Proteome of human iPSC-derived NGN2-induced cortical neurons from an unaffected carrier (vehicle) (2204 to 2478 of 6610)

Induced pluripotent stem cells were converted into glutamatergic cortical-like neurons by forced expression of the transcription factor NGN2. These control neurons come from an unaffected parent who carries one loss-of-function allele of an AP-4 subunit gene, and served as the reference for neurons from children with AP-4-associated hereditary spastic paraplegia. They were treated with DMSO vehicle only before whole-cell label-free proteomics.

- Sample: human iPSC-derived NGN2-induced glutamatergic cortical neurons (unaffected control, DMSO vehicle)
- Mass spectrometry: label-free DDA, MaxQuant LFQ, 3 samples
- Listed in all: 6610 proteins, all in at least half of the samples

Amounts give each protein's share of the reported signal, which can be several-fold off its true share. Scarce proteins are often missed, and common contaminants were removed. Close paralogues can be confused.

| gene | protein | abundance (ppm) |
| --- | --- | --- |
| NSG2 | Neuronal vesicle trafficking-associated protein 2 | 54 |
| EEA1 | Early endosome antigen 1 | 54 |
| UGDH | UDP-glucose 6-dehydrogenase | 54 |
| EMD | Emerin | 54 |
| LGALS3BP | Galectin-3-binding protein | 54 |
| NUCB2 | Nucleobindin-2 | 54 |
| MRPS28 | Small ribosomal subunit protein bS1m | 54 |
| MTAP | S-methyl-5'-thioadenosine phosphorylase | 54 |
| TRIM23 | E3 ubiquitin-protein ligase TRIM23 | 54 |
| RAP1A | Ras-related protein Rap-1A | 54 |
| PITRM1 | Presequence protease, mitochondrial | 54 |
| PPIF | Peptidyl-prolyl cis-trans isomerase F, mitochondrial | 54 |
| PPAT | Amidophosphoribosyltransferase | 54 |
| UBE2D1/UBE2D4 | Ubiquitin-conjugating enzyme E2 D1 | 54 |
| H2AC21 | Histone H2A type 2-B | 53 |
| SSBP3 | Single-stranded DNA-binding protein 3 | 53 |
| DCXR | L-xylulose reductase | 53 |
| FKBP1B | Peptidyl-prolyl cis-trans isomerase FKBP1B | 53 |
| SAMHD1 | Deoxynucleoside triphosphate triphosphohydrolase SAMHD1 | 53 |
| SCN9A | Sodium channel protein type 9 subunit alpha | 53 |
| SH3PXD2B | SH3 and PX domain-containing protein 2B | 53 |
| ETHE1 | Persulfide dioxygenase ETHE1, mitochondrial | 53 |
| TUSC3 | Dolichyl-diphosphooligosaccharide--protein glycosyltransferase subunit TUSC3 | 53 |
| NUDCD1 | NudC domain-containing protein 1 | 53 |
| RIDA | 2-iminobutanoate/2-iminopropanoate deaminase | 53 |
| SERPINB2 | Plasminogen activator inhibitor 2 | 53 |
| DHRS1 | Dehydrogenase/reductase SDR family member 1 | 53 |
| PPP1R21 | Protein phosphatase 1 regulatory subunit 21 | 53 |
| TAC1 | Protachykinin-1 | 53 |
| ENDOD1 | Endonuclease domain-containing 1 protein | 53 |
| MEAK7 | MTOR-associated protein MEAK7 | 53 |
| AHCYL1 | S-adenosylhomocysteine hydrolase-like protein 1 | 53 |
| RRM1 | Ribonucleoside-diphosphate reductase large subunit | 53 |
| RANBP6 | Ran-binding protein 6 | 53 |
| CNTNAP5 | Contactin-associated protein-like 5 | 53 |
| PMVK | Phosphomevalonate kinase | 53 |
| CFAP20 | Cilia- and flagella-associated protein 20 | 53 |
| ATG3 | Ubiquitin-like-conjugating enzyme ATG3 | 53 |
| LSM4 | U6 snRNA-associated Sm-like protein LSm4 | 53 |
| CNTNAP1 | Contactin-associated protein 1 | 53 |
| IAH1 | Isoamyl acetate-hydrolyzing esterase 1 homolog | 53 |
| MMUT | Methylmalonyl-CoA mutase, mitochondrial | 52 |
| GSPT2 | Eukaryotic peptide chain release factor GTP-binding subunit ERF3B | 52 |
| SF3A3 | Splicing factor 3A subunit 3 | 52 |
| STUB1 | E3 ubiquitin-protein ligase CHIP | 52 |
| ISOC2 | Isochorismatase domain-containing protein 2 | 52 |
| NTF3 | Neurotrophin-3 | 52 |
| MTMR9 | Myotubularin-related protein 9 | 52 |
| DHX36 | ATP-dependent DNA/RNA helicase DHX36 | 52 |
| GPX4 | Phospholipid hydroperoxide glutathione peroxidase GPX4 | 52 |
| LAMTOR1 | Ragulator complex protein LAMTOR1 | 52 |
| SF3A2 | Splicing factor 3A subunit 2 | 52 |
| ATXN7L3B | Ataxin-7-like protein 3B | 52 |
| EXOSC6 | Exosome complex component MTR3 | 52 |
| TLN1 | Talin-1 | 52 |
| NT5DC2 | 5'-nucleotidase domain-containing protein 2 | 52 |
| STX2 | Syntaxin-2 | 52 |
| CAMLG | Guided entry of tail-anchored proteins factor CAMLG | 52 |
| MRPL13 | Large ribosomal subunit protein uL13m | 52 |
| LEMD2 | LEM domain-containing protein 2 | 52 |
| LBR | Delta(14)-sterol reductase LBR | 52 |
| VCAN | Versican core protein | 52 |
| EIF2B1 | Translation initiation factor eIF2B subunit alpha | 51 |
| MRPL4 | Large ribosomal subunit protein uL4m | 51 |
| CHMP3 | Charged multivesicular body protein 3 | 51 |
| ARMCX1 | Armadillo repeat-containing X-linked protein 1 | 51 |
| GRIPAP1 | GRIP1-associated protein 1 | 51 |
| SEC11C | Signal peptidase complex catalytic subunit SEC11C | 51 |
| HBS1L | HBS1-like protein | 51 |
| PMM2 | Phosphomannomutase 2 | 51 |
| GABRA3 | Gamma-aminobutyric acid receptor subunit alpha-3 | 51 |
| ABCF2 | ATP-binding cassette sub-family F member 2 | 51 |
| LRRC4B | Leucine-rich repeat-containing protein 4B | 51 |
| SRRM1 | Serine/arginine repetitive matrix protein 1 | 51 |
| NLGN4X/NLGN4Y | Neuroligin-4, X-linked | 51 |
| FTSJ3 | pre-rRNA 2'-O-ribose RNA methyltransferase FTSJ3 | 51 |
| RTF1 | RNA polymerase-associated protein RTF1 homolog | 51 |
| HARS2 | Histidine--tRNA ligase, mitochondrial | 51 |
| SLC16A2 | Monocarboxylate transporter 8 | 51 |
| GAMT | Guanidinoacetate N-methyltransferase | 51 |
| GALNS | N-acetylgalactosamine-6-sulfatase | 51 |
| CTPS2 | CTP synthase 2 | 51 |
| MB21D2 | Nucleotidyltransferase MB21D2 | 51 |
| MRPL22 | Large ribosomal subunit protein uL22m | 51 |
| LYPLAL1 | Lysophospholipase-like protein 1 | 51 |
| TRIO | Triple functional domain protein | 51 |
| PGAM5 | Serine/threonine-protein phosphatase PGAM5, mitochondrial | 51 |
| PDLIM1 | PDZ and LIM domain protein 1 | 51 |
| WDR7 | WD repeat-containing protein 7 | 51 |
| PDE4DIP | Myomegalin | 51 |
| YIPF5 | Protein YIPF5 | 51 |
| EPN1 | Epsin-1 | 50 |
| COG4 | Conserved oligomeric Golgi complex subunit 4 | 50 |
| ASRGL1 | Isoaspartyl peptidase/L-asparaginase | 50 |
| LUC7L3 | Luc7-like protein 3 | 50 |
| GABARAPL1 | Gamma-aminobutyric acid receptor-associated protein-like 1 | 50 |
| UQCC2 | Ubiquinol-cytochrome c reductase complex assembly factor 2 | 50 |
| PANX1 | Pannexin-1 | 50 |
| AK4 | Adenylate kinase 4, mitochondrial | 50 |
| BRCC3 | Lys-63-specific deubiquitinase BRCC36 | 50 |
| CUL5 | Cullin-5 | 50 |
| CLINT1 | Clathrin interactor 1 | 50 |
| RPA3 | Replication protein A 14 kDa subunit | 50 |
| EXOC7 | Exocyst complex component 7 | 50 |
| XPOT | Exportin-T | 50 |
| XPO7 | Exportin-7 | 50 |
| SLK | STE20-like serine/threonine-protein kinase | 50 |
| SSR3 | Translocon-associated protein subunit gamma | 50 |
| EPHB2 | Ephrin type-B receptor 2 | 50 |
| ITFG1 | T-cell immunomodulatory protein | 50 |
| UBA5 | Ubiquitin-like modifier-activating enzyme 5 | 50 |
| RABGGTA | Geranylgeranyl transferase type-2 subunit alpha | 50 |
| DRAP1 | Dr1-associated corepressor | 50 |
| EMC2 | ER membrane protein complex subunit 2 | 50 |
| AMPD2 | AMP deaminase 2 | 50 |
| LAMTOR3 | Ragulator complex protein LAMTOR3 | 50 |
| BCKDHB | 2-oxoisovalerate dehydrogenase subunit beta, mitochondrial | 50 |
| LIN7A | Protein lin-7 homolog A | 50 |
| GLIPR2 | Golgi-associated plant pathogenesis-related protein 1 | 50 |
| AGL | Glycogen debranching enzyme | 50 |
| PRR36 | Proline-rich protein 36 | 50 |
| MAPK10 | Mitogen-activated protein kinase 10 | 50 |
| GRSF1 | G-rich sequence factor 1 | 50 |
| CBS | Cystathionine beta-synthase | 50 |
| NUFIP2 | FMR1-interacting protein NUFIP2 | 49 |
| MRPS35 | Small ribosomal subunit protein mS35 | 49 |
| GBA1 | Lysosomal acid glucosylceramidase | 49 |
| FLII | Protein flightless-1 homolog | 49 |
| CAMSAP1 | Calmodulin-regulated spectrin-associated protein 1 | 49 |
| LTN1 | E3 ubiquitin-protein ligase listerin | 49 |
| PLXNA2 | Plexin-A2 | 49 |
| NUDT16 | U8 snoRNA-decapping enzyme | 49 |
| DKC1 | H/ACA ribonucleoprotein complex subunit DKC1 | 49 |
| CLNS1A | Methylosome subunit pICln | 49 |
| SDHB | Succinate dehydrogenase [ubiquinone] iron-sulfur subunit, mitochondrial | 49 |
| PPP6C | Serine/threonine-protein phosphatase 6 catalytic subunit | 49 |
| PIK3C2B | Phosphatidylinositol 4-phosphate 3-kinase C2 domain-containing subunit beta | 49 |
| MTMR2 | Phosphatidylinositol-3,5-bisphosphate 3-phosphatase MTMR2 | 49 |
| PDE2A | cGMP-dependent 3',5'-cyclic phosphodiesterase | 49 |
| RFK | Riboflavin kinase | 49 |
| NAXD | ATP-dependent (S)-NAD(P)H-hydrate dehydratase | 49 |
| DGLUCY | D-glutamate cyclase, mitochondrial | 49 |
| RAB3GAP1 | Rab3 GTPase-activating protein catalytic subunit | 49 |
| ABCD3 | ATP-binding cassette sub-family D member 3 | 49 |
| RBM12 | RNA-binding protein 12 | 49 |
| DERL1 | Derlin-1 | 49 |
| CHID1 | Chitinase domain-containing protein 1 | 49 |
| CSNK2A2 | Casein kinase II subunit alpha' | 49 |
| AASS | Alpha-aminoadipic semialdehyde synthase, mitochondrial | 49 |
| BRIX1 | Ribosome biogenesis protein BRX1 homolog | 49 |
| CCDC6 | Coiled-coil domain-containing protein 6 | 49 |
| JAGN1 | Protein jagunal homolog 1 | 49 |
| SYN2 | Synapsin-2 | 49 |
| EMC7 | Endoplasmic reticulum membrane protein complex subunit 7 | 49 |
| TBC1D17 | TBC1 domain family member 17 | 48 |
| SMARCC1 | SWI/SNF complex subunit SMARCC1 | 48 |
| DCTN6 | Dynactin subunit 6 | 48 |
| PSMD9 | 26S proteasome non-ATPase regulatory subunit 9 | 48 |
| UNC5C | Netrin receptor UNC5C | 48 |
| YLPM1 | YLP motif-containing protein 1 | 48 |
| SLC1A4 | Neutral amino acid transporter A | 48 |
| STAU2 | Double-stranded RNA-binding protein Staufen homolog 2 | 48 |
| TMEM87A | Transmembrane protein 87A | 48 |
| POMK | Protein O-mannose kinase | 48 |
| PDE12 | 2',5'-phosphodiesterase 12 | 48 |
| DDX39A | ATP-dependent RNA helicase DDX39A | 48 |
| EDC4 | Enhancer of mRNA-decapping protein 4 | 48 |
| PCYT2 | Ethanolamine-phosphate cytidylyltransferase | 48 |
| TM9SF1 | Transmembrane 9 superfamily member 1 | 48 |
| MRPS7 | Small ribosomal subunit protein uS7m | 48 |
| NIT2 | Omega-amidase NIT2 | 48 |
| TMEM163 | Transmembrane protein 163 | 48 |
| NUDCD3 | NudC domain-containing protein 3 | 48 |
| SNX1 | Sorting nexin-1 | 48 |
| RRAGC | Ras-related GTP-binding protein C | 48 |
| PTTG1IP | Pituitary tumor-transforming gene 1 protein-interacting protein | 48 |
| ORMDL1 | ORM1-like protein 1 | 48 |
| TMED5 | Transmembrane emp24 domain-containing protein 5 | 48 |
| EXOC5 | Exocyst complex component 5 | 48 |
| CNTNAP2 | Contactin-associated protein-like 2 | 48 |
| ACAD8 | Isobutyryl-CoA dehydrogenase, mitochondrial | 48 |
| MTHFD1L | Monofunctional C1-tetrahydrofolate synthase, mitochondrial | 48 |
| GPR107 | Protein GPR107 | 48 |
| STOM | Stomatin | 48 |
| AKT1 | RAC-alpha serine/threonine-protein kinase | 48 |
| APLP2 | Amyloid beta precursor like protein 2 | 48 |
| SPECC1L | Cytospin-A | 48 |
| ZNF326 | DBIRD complex subunit ZNF326 | 48 |
| PRKCI | Protein kinase C iota type | 48 |
| MRPL32 | Large ribosomal subunit protein bL32m | 48 |
| RAB23 | Ras-related protein Rab-23 | 48 |
| TSC22D3 | TSC22 domain family protein 3 | 47 |
| ABI1 | Abl interactor 1 | 47 |
| VTI1B | Vesicle transport through interaction with t-SNAREs homolog 1B | 47 |
| HLA-C | HLA class I histocompatibility antigen, C alpha chain | 47 |
| FYTTD1 | UAP56-interacting factor | 47 |
| SNX18 | Sorting nexin-18 | 47 |
| NEO1 | Neogenin | 47 |
| GFPT1 | Glutamine--fructose-6-phosphate aminotransferase [isomerizing] 1 | 47 |
| TBCC | Tubulin-specific chaperone C | 47 |
| CHN1 | N-chimaerin | 47 |
| VANGL2 | Vang-like protein 2 | 47 |
| PCDHB2 | Protocadherin beta-2 | 47 |
| PRNP | Major prion protein | 47 |
| SON | Protein SON | 47 |
| TOM1 | Target of Myb1 membrane trafficking protein | 47 |
| DNAJC8 | DnaJ homolog subfamily C member 8 | 47 |
| DBT | Lipoamide acyltransferase component of branched-chain alpha-keto acid dehydrogenase complex, mitochondrial | 47 |
| GSN | Gelsolin | 47 |
| MMS19 | MMS19 nucleotide excision repair protein homolog | 47 |
| ADK | Adenosine kinase | 47 |
| ARGLU1 | Arginine and glutamate-rich protein 1 | 47 |
| CSNK1E | Casein kinase I isoform epsilon | 47 |
| AP3S1 | AP-3 complex subunit sigma-1 | 47 |
| TRA2A | Transformer-2 protein homolog alpha | 47 |
| DIS3 | Exosome complex exonuclease RRP44 | 47 |
| SH3GLB2 | Endophilin-B2 | 47 |
| ARHGAP35 | Rho GTPase-activating protein 35 | 47 |
| IGBP1 | Immunoglobulin-binding protein 1 | 47 |
| RAD23A | UV excision repair protein RAD23 homolog A | 47 |
| CCDC47 | PAT complex subunit CCDC47 | 47 |
| LRRFIP1 | Leucine-rich repeat flightless-interacting protein 1 | 47 |
| KGD4 | Alpha-ketoglutarate dehydrogenase component 4 | 47 |
| PIK3R2 | Phosphatidylinositol 3-kinase regulatory subunit beta | 46 |
| PRKAR1A | cAMP-dependent protein kinase type I-alpha regulatory subunit | 46 |
| CELF1 | CUGBP Elav-like family member 1 | 46 |
| PRMT2 | Protein arginine N-methyltransferase 2 | 46 |
| ZCCHC17 | Zinc finger CCHC domain-containing protein 17 | 46 |
| FTO | Alpha-ketoglutarate-dependent dioxygenase FTO | 46 |
| MEST | Mesoderm-specific transcript homolog protein | 46 |
| CDH13 | Cadherin-13 | 46 |
| TSG101 | Tumor susceptibility gene 101 protein | 46 |
| NDUFA3 | NADH dehydrogenase [ubiquinone] 1 alpha subcomplex subunit 3 | 46 |
| ACIN1 | Apoptotic chromatin condensation inducer in the nucleus | 46 |
| NUP214 | Nuclear pore complex protein Nup214 | 46 |
| WASHC4 | WASH complex subunit 4 | 46 |
| POLR2H | DNA-directed RNA polymerases I, II, and III subunit RPABC3 | 46 |
| LRRC57 | Leucine-rich repeat-containing protein 57 | 46 |
| UBLCP1 | Ubiquitin-like domain-containing CTD phosphatase 1 | 46 |
| MRPS31 | Small ribosomal subunit protein mS31 | 46 |
| GALNT2 | Polypeptide N-acetylgalactosaminyltransferase 2 | 46 |
| HDAC6 | Protein deacetylase HDAC6 | 46 |
| PDCD10 | Programmed cell death protein 10 | 46 |
| MRPL19 | Large ribosomal subunit protein bL19m | 46 |
| CROCC | Rootletin | 46 |
| TRMT112 | Multifunctional methyltransferase subunit TRM112-like protein | 46 |
| DHPS | Deoxyhypusine synthase | 46 |
| PDCD11 | Protein RRP5 homolog | 46 |
| USP22 | Ubiquitin carboxyl-terminal hydrolase 22 | 46 |
| SCAMP3 | Secretory carrier-associated membrane protein 3 | 46 |
| APBA1 | Amyloid-beta A4 precursor protein-binding family A member 1 | 46 |
| NUP62 | Nuclear pore glycoprotein p62 | 46 |
| TCEA1 | Transcription elongation factor A protein 1 | 46 |
| MED8 | Mediator of RNA polymerase II transcription subunit 8 | 46 |
| COL1A1 | Collagen alpha-1(I) chain | 46 |
| SART3 | Spliceosome associated factor 3, U4/U6 recycling protein | 46 |
| GIT1 | ARF GTPase-activating protein GIT1 | 46 |
| GNA11 | Guanine nucleotide-binding protein subunit alpha-11 | 45 |
| MSI2 | RNA-binding protein Musashi homolog 2 | 45 |
| HSD17B7 | 3-keto-steroid reductase/17-beta-hydroxysteroid dehydrogenase 7 | 45 |
| PIGT | GPI-anchor transamidase component PIGT | 45 |
| EHD3 | EH domain-containing protein 3 | 45 |
| ATP8A2 | Phospholipid-transporting ATPase IB | 45 |
| SRSF5 | Serine/arginine-rich splicing factor 5 | 45 |
| SDC1 | Syndecan-1 | 45 |
| GOLPH3 | Golgi phosphoprotein 3 | 45 |
| UROD | Uroporphyrinogen decarboxylase | 45 |
| VPS28 | Vacuolar protein sorting-associated protein 28 homolog | 45 |
| PPIH | Peptidyl-prolyl cis-trans isomerase H | 45 |
| NECTIN2 | Nectin-2 | 45 |
| CLN5 | Bis(monoacylglycero)phosphate synthase CLN5 | 45 |
| EIF2B5 | Translation initiation factor eIF2B subunit epsilon | 45 |
| MRPL38 | Large ribosomal subunit protein mL38 | 45 |
| PIP5K1C | Phosphatidylinositol 4-phosphate 5-kinase type-1 gamma | 45 |
| DMXL2 | DmX-like protein 2 | 45 |